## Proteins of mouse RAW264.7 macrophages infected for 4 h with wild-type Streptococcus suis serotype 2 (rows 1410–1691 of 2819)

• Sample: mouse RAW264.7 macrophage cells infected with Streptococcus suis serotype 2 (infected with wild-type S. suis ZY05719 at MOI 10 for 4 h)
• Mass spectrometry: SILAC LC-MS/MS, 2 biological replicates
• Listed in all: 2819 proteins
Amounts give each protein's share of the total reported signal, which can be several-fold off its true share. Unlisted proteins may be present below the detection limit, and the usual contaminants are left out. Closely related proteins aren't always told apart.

Rps21 (Small ribosomal subunit protein eS21): 60 ppm, detected in 1 of 2; Creg1 (Protein CREG1): 60 ppm; Pfdn2 (Prefoldin subunit 2): 60 ppm; Vps28 (Vacuolar protein sorting-associated protein 28 homolog): 60 ppm; Gpd2 (Glycerol-3-phosphate dehydrogenase, mitochondrial): 60 ppm; Zwint (Outer kinetochore KNL1 complex subunit ZWINT): 60 ppm; Cisd2 (CDGSH iron-sulfur domain-containing protein 2): 60 ppm; Arih1 (E3 ubiquitin-protein ligase ARIH1): 60 ppm; Cdk2 (Cyclin-dependent kinase 2): 60 ppm; Hmgn2 (Non-histone chromosomal protein HMG-17): 59 ppm; Atg7 (Ubiquitin-like modifier-activating enzyme ATG7): 59 ppm; Icam1 (Intercellular adhesion molecule 1): 59 ppm; Hnrnpr (Heterogeneous nuclear ribonucleoprotein Q): 59 ppm; Rcc1 (Regulator of chromosome condensation): 59 ppm; Cd2ap (CD2-associated protein): 59 ppm, detected in 1 of 2; Mrps23 (Small ribosomal subunit protein mS23): 59 ppm; Itgb1 (Integrin beta-1): 59 ppm; Sacm1l (Phosphatidylinositol-3-phosphatase SAC1): 59 ppm.
Ufd1 (Ubiquitin recognition factor in ER-associated degradation protein 1): 59 ppm; Thoc1 (THO complex subunit 1): 59 ppm; Ptma (Prothymosin alpha): 59 ppm, detected in 1 of 2; Chmp3 (Charged multivesicular body protein 3): 59 ppm; Mymx (Protein myomixer): 59 ppm; Rfc2 (Replication factor C subunit 2): 59 ppm; Utp3 (Something about silencing protein 10): 59 ppm; Srsf11 (Serine and arginine-rich splicing factor 11): 58 ppm; Bola1 (BolA-like protein 1): 58 ppm; Pds5a (Sister chromatid cohesion protein PDS5 homolog A): 58 ppm; Pygb (Glycogen phosphorylase, brain form): 58 ppm; Scfd1 (Sec1 family domain-containing protein 1): 58 ppm; Ndufs6 (NADH dehydrogenase [ubiquinone] iron-sulfur protein 6, mitochondrial): 58 ppm; Gatad2b (Transcriptional repressor p66-beta): 58 ppm; Herc2 (E3 ubiquitin-protein ligase HERC2): 58 ppm; Dad1 (Dolichyl-diphosphooligosaccharide--protein glycosyltransferase subunit DAD1): 58 ppm; Zpr1 (Zinc finger protein ZPR1): 58 ppm; Nsdhl (Sterol-4-alpha-carboxylate 3-dehydrogenase, decarboxylating): 58 ppm.
Mrpl38 (Large ribosomal subunit protein mL38): 58 ppm; Acaa2 (3-ketoacyl-CoA thiolase, mitochondrial): 58 ppm; Memo1 (Protein MEMO1): 58 ppm; Pstpip1 (Proline-serine-threonine phosphatase-interacting protein 1): 58 ppm; Pdlim5 (PDZ and LIM domain protein 5): 57 ppm; Spag7 (Sperm-associated antigen 7): 57 ppm; Snap29 (Synaptosomal-associated protein 29): 57 ppm; Cybb (NADPH oxidase 2): 57 ppm; Cstf2 (Cleavage stimulation factor subunit 2): 57 ppm; Uqcrh (Cytochrome b-c1 complex subunit 6, mitochondrial): 57 ppm; Aup1 (Lipid droplet-regulating VLDL assembly factor AUP1): 57 ppm; Gins2 (DNA replication complex GINS protein PSF2): 57 ppm; Abi1 (Abl interactor 1): 57 ppm; Mvd (Diphosphomevalonate decarboxylase): 57 ppm; Sfxn3 (Sideroflexin-3): 57 ppm; Ncapd2 (Condensin complex subunit 1): 56 ppm; Mtrex (Exosome RNA helicase MTR4): 56 ppm; Smarcc2 (SWI/SNF complex subunit SMARCC2): 56 ppm.
Ppp3r1 (Calcineurin subunit B type 1): 56 ppm, detected in 1 of 2; Kpna4 (Importin subunit alpha-3): 56 ppm; Hnrnpll (Heterogeneous nuclear ribonucleoprotein L-like): 56 ppm; Nup214 (Nuclear pore complex protein Nup214): 56 ppm; Gorasp2 (Golgi reassembly-stacking protein 2): 56 ppm; Naa10 (N-terminal amino-acid N(alpha)-acetyltransferase NatA): 56 ppm; Taf15 (TAF15 RNA polymerase II, TATA box binding protein (TBP)-associated factor): 56 ppm; Emc1 (ER membrane protein complex subunit 1): 55 ppm; Dnajc11 (DnaJ homolog subfamily C member 11): 55 ppm, detected in 1 of 2; Fam98b (Protein FAM98B): 55 ppm; Phf5a (PHD finger-like domain-containing protein 5A): 55 ppm; Cmas (N-acylneuraminate cytidylyltransferase): 55 ppm; Acot13 (Acyl-coenzyme A thioesterase 13): 55 ppm; Cd180 (CD180 antigen): 55 ppm; Prpf6 (Pre-mRNA-processing factor 6): 55 ppm; Ilf2 (Interleukin enhancer-binding factor 2): 55 ppm; Exoc7 (Exocyst complex component 7): 55 ppm; Itga4 (Integrin alpha-4): 54 ppm.
Stx4 (Syntaxin-4): 54 ppm; Ak3 (GTP:AMP phosphotransferase AK3, mitochondrial): 54 ppm; Ndufa8 (NADH dehydrogenase [ubiquinone] 1 alpha subcomplex subunit 8): 54 ppm; Stom (Stomatin): 54 ppm; Lyz1 (Lysozyme C-1): 54 ppm; Npepps (Puromycin-sensitive aminopeptidase): 54 ppm; Nop14 (Nucleolar protein 14): 54 ppm; Baz1b (Tyrosine-protein kinase BAZ1B): 54 ppm; Clec16a (Protein CLEC16A): 54 ppm; Ckap5 (Cytoskeleton-associated protein 5): 54 ppm; Pdxdc1 (Pyridoxal-dependent decarboxylase domain-containing protein 1): 53 ppm; Pfas (Phosphoribosylformylglycinamidine synthase): 53 ppm; Ddt (D-dopachrome decarboxylase): 53 ppm; Tsr1 (Pre-rRNA-processing protein TSR1 homolog): 53 ppm; Coro1b (Coronin-1B): 53 ppm; Hagh (Hydroxyacylglutathione hydrolase, mitochondrial): 53 ppm; Vamp3/Vamp2 (Vesicle-associated membrane protein 3): 53 ppm, detected in 1 of 2; Plod1 (Procollagen-lysine,2-oxoglutarate 5-dioxygenase 1): 53 ppm.
Znf622 (Cytoplasmic 60S subunit biogenesis factor ZNF622): 53 ppm, detected in 1 of 2; Erp44 (Endoplasmic reticulum resident protein 44): 53 ppm; Uba6 (Ubiquitin-like modifier-activating enzyme 6): 53 ppm; Dnajc2 (DnaJ homolog subfamily C member 2): 53 ppm; Kpna1 (Importin subunit alpha-5): 53 ppm, detected in 1 of 2; Prpf4 (U4/U6 small nuclear ribonucleoprotein Prp4): 53 ppm, detected in 1 of 2; Ddx42 (ATP-dependent RNA helicase DDX42): 53 ppm; Huwe1 (E3 ubiquitin-protein ligase HUWE1): 53 ppm; Emc8 (ER membrane protein complex subunit 8): 52 ppm; Pak1ip1 (p21-activated protein kinase-interacting protein 1): 52 ppm; Mapkapk2 (MAP kinase-activated protein kinase 2): 52 ppm; Mpp1 (55 kDa erythrocyte membrane protein): 52 ppm; Pkp3 (Plakophilin-3): 52 ppm; Gar1 (H/ACA ribonucleoprotein complex subunit 1): 52 ppm; Apip (Methylthioribulose-1-phosphate dehydratase): 52 ppm; Eif4g3 (Eukaryotic translation initiation factor 4 gamma 3): 52 ppm; Nup50 (Nuclear pore complex protein Nup50): 51 ppm, detected in 1 of 2; Sf3b5 (Splicing factor 3B subunit 5): 51 ppm.
Bud31 (Protein BUD31 homolog): 51 ppm; Prpsap1 (Phosphoribosyl pyrophosphate synthase-associated protein 1): 51 ppm; Gnai3 (Guanine nucleotide-binding protein G(i) subunit alpha-3): 51 ppm; Ttll12 (Tubulin--tyrosine ligase-like protein 12): 51 ppm; Eml5 (Echinoderm microtubule-associated protein-like 5): 51 ppm, detected in 1 of 2; Ppp3ca/Ppp3cb (Protein phosphatase 3 catalytic subunit alpha): 51 ppm; Atp6ap2 (Renin receptor): 51 ppm; Nae1 (NEDD8-activating enzyme E1 regulatory subunit): 51 ppm; Trnt1 (CCA tRNA nucleotidyltransferase 1, mitochondrial): 51 ppm; Emsy (BRCA2-interacting transcriptional repressor EMSY): 51 ppm, detected in 1 of 2; Slc25a10 (Mitochondrial dicarboxylate carrier): 51 ppm; Lamtor3 (Ragulator complex protein LAMTOR3): 51 ppm; Tmed9 (Transmembrane emp24 domain-containing protein 9): 51 ppm; Trub2 (Pseudouridylate synthase TRUB2, mitochondrial): 51 ppm; Rigi (Antiviral innate immune response receptor RIG-I): 51 ppm; Emd (Emerin): 50 ppm; Ccdc93 (Coiled-coil domain-containing protein 93): 50 ppm; Pafah1b2 (Platelet-activating factor acetylhydrolase IB subunit alpha2): 50 ppm.
Pfkl (ATP-dependent 6-phosphofructokinase, liver type): 50 ppm; Ppp2r5d (Serine/threonine-protein phosphatase 2A 56 kDa regulatory subunit): 50 ppm; Bola2 (BolA-like protein 2): 50 ppm; Trmt2a (tRNA (uracil-5-)-methyltransferase homolog A): 50 ppm; Usp15 (Ubiquitin carboxyl-terminal hydrolase 15): 50 ppm; Actl6a/Actl6b (Actin-like protein 6A): 49 ppm; Snx27 (Sorting nexin-27): 49 ppm, detected in 1 of 2; Naa40 (N-alpha-acetyltransferase 40): 49 ppm; Dmxl2 (DmX-like protein 2): 49 ppm; Ikbkb (Inhibitor of nuclear factor kappa-B kinase subunit beta): 49 ppm; Dnajc5 (DnaJ homolog subfamily C member 5): 49 ppm; Clpx (ATP-dependent clpX-like chaperone, mitochondrial): 49 ppm; Tuba4a (Tubulin alpha-4A chain): 49 ppm; Pex14 (Peroxisomal membrane protein PEX14): 49 ppm; Ctsl (Procathepsin L): 49 ppm; Ciapin1 (Anamorsin): 49 ppm; Ndufb3 (NADH dehydrogenase [ubiquinone] 1 beta subcomplex subunit 3): 49 ppm; Coa3 (Cytochrome c oxidase assembly factor 3 homolog, mitochondrial): 49 ppm.
Rpl7l1 (Large ribosomal subunit protein uL30-like 1): 49 ppm; Gk (Glycerol kinase): 49 ppm; Nop2 (28S rRNA (cytosine-C(5))-methyltransferase): 49 ppm; Alad (Delta-aminolevulinic acid dehydratase): 48 ppm; Rpap3 (RNA polymerase II-associated protein 3): 48 ppm; Trir (Telomerase RNA component interacting RNase): 48 ppm; Snap23 (Synaptosomal-associated protein 23): 48 ppm; M6pr (Cation-dependent mannose-6-phosphate receptor): 48 ppm; Acot1/Acot2 (Acyl-coenzyme A thioesterase 1): 48 ppm; Cpped1 (Serine/threonine-protein phosphatase CPPED1): 48 ppm; Rheb (GTP-binding protein Rheb): 48 ppm; Ostc (Oligosaccharyltransferase complex subunit OSTC): 48 ppm; Rcn2 (Reticulocalbin-2): 48 ppm; Ptpa (Serine/threonine-protein phosphatase 2A activator): 48 ppm; Ccar1 (Cell division cycle and apoptosis regulator protein 1): 48 ppm; Bcas2 (Pre-mRNA-splicing factor SPF27): 48 ppm; Tbc1d23 (TBC1 domain family member 23): 48 ppm, detected in 1 of 2; Ndufs8 (NADH dehydrogenase [ubiquinone] iron-sulfur protein 8, mitochondrial): 48 ppm.
Eif2b4 (Translation initiation factor eIF2B subunit delta): 48 ppm; Zyx (Zyxin): 48 ppm; Wdr5 (WD repeat-containing protein 5): 47 ppm; Sec11a (Signal peptidase complex catalytic subunit SEC11A): 47 ppm; Hyi (Putative hydroxypyruvate isomerase): 47 ppm; Adrm1 (Proteasomal ubiquitin receptor ADRM1): 47 ppm; Wasf2 (Actin-binding protein WASF2): 47 ppm; Ttc12 (Tetratricopeptide repeat protein 12): 47 ppm; Prkaca (cAMP-dependent protein kinase catalytic subunit alpha): 47 ppm; Dctn3 (Dynactin subunit 3): 47 ppm; Ppp6c (Serine/threonine-protein phosphatase 6 catalytic subunit): 47 ppm; Msh2 (DNA mismatch repair protein Msh2): 47 ppm; Ppie (Peptidyl-prolyl cis-trans isomerase E): 47 ppm; Lactb2 (Endoribonuclease LACTB2): 47 ppm; Prpf3 (U4/U6 small nuclear ribonucleoprotein Prp3): 47 ppm; Ythdc2 (3'-5' RNA helicase YTHDC2): 47 ppm, detected in 1 of 2; Nptn (Neuroplastin): 47 ppm; Sdcbp (Syntenin-1): 47 ppm.
Colec12 (Collectin-12): 47 ppm; Nlrp3 (NACHT, LRR and PYD domains-containing protein 3): 46 ppm, detected in 1 of 2; Rab18 (Ras-related protein Rab-18): 46 ppm; Mtatp8 (ATP synthase F(0) complex subunit 8): 46 ppm; Arhgap25 (Rho GTPase-activating protein 25): 46 ppm, detected in 1 of 2; Timm8b (Mitochondrial import inner membrane translocase subunit Tim8 B): 46 ppm; Dpm1 (Dolichol-phosphate mannosyltransferase subunit 1): 46 ppm; Lrpap1 (Alpha-2-macroglobulin receptor-associated protein): 46 ppm; Rabggta (Geranylgeranyl transferase type-2 subunit alpha): 46 ppm; Wbp11 (WW domain-binding protein 11): 46 ppm; Exoc8 (Exocyst complex component 8): 45 ppm; Ppat (Amidophosphoribosyltransferase): 45 ppm; Tnrc18 (Trinucleotide repeat-containing gene 18 protein): 45 ppm, detected in 1 of 2; Dock10 (Dedicator of cytokinesis protein 10): 45 ppm; Mtx2 (Metaxin-2): 45 ppm; Stx7 (Syntaxin-7): 45 ppm, detected in 1 of 2; Mrpl19 (Large ribosomal subunit protein bL19m): 45 ppm; Hat1 (Histone acetyltransferase type B catalytic subunit): 45 ppm.
Pno1 (RNA-binding protein PNO1): 45 ppm; Srp19 (Signal recognition particle 19 kDa protein): 45 ppm; Faf1 (FAS-associated factor 1): 45 ppm; Dmxl1 (DmX-like protein 1): 45 ppm; Chmp5 (Charged multivesicular body protein 5): 44 ppm; Rnaseh2b (Ribonuclease H2 subunit B): 44 ppm; Arl1 (ADP-ribosylation factor-like protein 1): 44 ppm; Ppp1r9b (Neurabin-2): 44 ppm; Rpf2 (Ribosome production factor 2 homolog): 44 ppm; Ist1 (IST1 homolog): 44 ppm, detected in 1 of 2; Stk4 (Serine/threonine-protein kinase 4): 44 ppm, detected in 1 of 2; Gns (N-acetylglucosamine-6-sulfatase): 44 ppm; Cyb5r1 (NADH-cytochrome b5 reductase 1): 44 ppm; Vamp4 (Vesicle-associated membrane protein 4): 44 ppm; Idh3g (Isocitrate dehydrogenase [NAD] subunit gamma 1, mitochondrial): 44 ppm; Xrn2 (5'-3' exoribonuclease 2): 44 ppm; Asl (Argininosuccinate lyase): 44 ppm; Rrp12 (RRP12-like protein): 44 ppm.
Eif2b3 (Translation initiation factor eIF2B subunit gamma): 44 ppm; Ptpn1 (Tyrosine-protein phosphatase non-receptor type 1): 44 ppm; Ssbp1 (Single-stranded DNA-binding protein, mitochondrial): 44 ppm; Hccs (Holocytochrome c-type synthase): 44 ppm; Cd44 (CD44 antigen): 44 ppm; Gtf2i (General transcription factor II-I): 43 ppm, detected in 1 of 2; Eif5 (Eukaryotic translation initiation factor 5): 43 ppm; Sema3b (Semaphorin-3B): 43 ppm, detected in 1 of 2; Sun2 (SUN domain-containing protein 2): 43 ppm; Sart3 (Spliceosome associated factor 3, U4/U6 recycling protein): 43 ppm; Cdk11b (Cyclin-dependent kinase 11B): 43 ppm, detected in 1 of 2; Sf1 (Splicing factor 1): 43 ppm; Kntc1 (Kinetochore-associated protein 1): 43 ppm; Stat3 (Signal transducer and activator of transcription 3): 43 ppm; Nadk (NAD kinase): 43 ppm; Dcun1d5 (DCN1-like protein 5): 43 ppm; Adss1 (Adenylosuccinate synthetase isozyme 1): 43 ppm; Nipsnap3b (Protein NipSnap homolog 3B): 43 ppm.
Washc3 (WASH complex subunit 3): 42 ppm, detected in 1 of 2; Bcl2l1 (Bcl-2-like protein 1): 42 ppm; Ddx24 (ATP-dependent RNA helicase DDX24): 42 ppm; Gemin5 (Gem-associated protein 5): 42 ppm, detected in 1 of 2; Hadh (Hydroxyacyl-coenzyme A dehydrogenase, mitochondrial): 42 ppm; Hook3 (Protein Hook homolog 3): 42 ppm; H2-D1 (H-2 class I histocompatibility antigen, D-D alpha chain): 42 ppm; Ublcp1 (Ubiquitin-like domain-containing CTD phosphatase 1): 42 ppm; Iars2 (Isoleucine--tRNA ligase, mitochondrial): 42 ppm; Tns3 (Tensin-3): 42 ppm; Mrpl16 (Large ribosomal subunit protein uL16m): 42 ppm; Gmppa (Mannose-1-phosphate guanylyltransferase regulatory subunit alpha): 42 ppm; Mfge8 (Lactadherin): 42 ppm; Klhdc4 (Kelch domain-containing protein 4): 42 ppm; Psmg1 (Proteasome assembly chaperone 1): 42 ppm, detected in 1 of 2; Ndufa9 (NADH dehydrogenase [ubiquinone] 1 alpha subcomplex subunit 9, mitochondrial): 42 ppm; Tmem43 (Transmembrane protein 43): 42 ppm; Chtop (Chromatin target of PRMT1 protein): 42 ppm, detected in 1 of 2.
Tma16 (Translation machinery-associated protein 16): 41 ppm; Rabggtb (Geranylgeranyl transferase type-2 subunit beta): 41 ppm; Slx9 (Ribosome biogenesis protein SLX9 homolog): 41 ppm; Gmppb (Mannose-1-phosphate guanylyltransferase catalytic subunit beta): 41 ppm; Ogfr (Opioid growth factor receptor): 41 ppm; U2af1/U2af1l4 (Splicing factor U2AF 35 kDa subunit): 41 ppm; Arpp19 (cAMP-regulated phosphoprotein 19): 41 ppm; Ncstn (Nicastrin): 41 ppm; Fahd1 (Oxaloacetate tautomerase FAHD1, mitochondrial): 41 ppm, detected in 1 of 2; Echdc1 (Ethylmalonyl-CoA decarboxylase): 41 ppm; Smndc1 (Survival of motor neuron-related-splicing factor 30): 41 ppm; Lztfl1 (Leucine zipper transcription factor-like protein 1): 41 ppm; Ankh (Mineralization regulator ANKH): 41 ppm; Chchd6 (MICOS complex subunit Mic25): 41 ppm; Uhrf1 (E3 ubiquitin-protein ligase UHRF1): 41 ppm; Akr1b10 (aldose reductase): 41 ppm; Nup54 (Nuclear pore complex protein Nup54): 41 ppm; Apbb1ip (Amyloid beta A4 precursor protein-binding family B member 1-interacting protein): 41 ppm.
Ndufb10 (NADH dehydrogenase [ubiquinone] 1 beta subcomplex subunit 10): 41 ppm; Dmd (Dystrophin): 41 ppm, detected in 1 of 2; Lancl2 (LanC-like protein 2): 41 ppm; Usp9x (Ubiquitin carboxyl-terminal hydrolase 9X): 41 ppm; Cfdp1 (Craniofacial development protein 1): 40 ppm; Vma21 (Vacuolar ATPase assembly integral membrane protein Vma21): 40 ppm, detected in 1 of 2; Abracl (Costars family protein ABRACL): 40 ppm, detected in 1 of 2; Ndufv1 (NADH dehydrogenase [ubiquinone] flavoprotein 1, mitochondrial): 40 ppm; Pals2 (Protein PALS2): 40 ppm; Ncln (BOS complex subunit NCLN): 40 ppm, detected in 1 of 2; Snx12 (Sorting nexin-12): 40 ppm; Pgp (Glycerol-3-phosphate phosphatase): 40 ppm.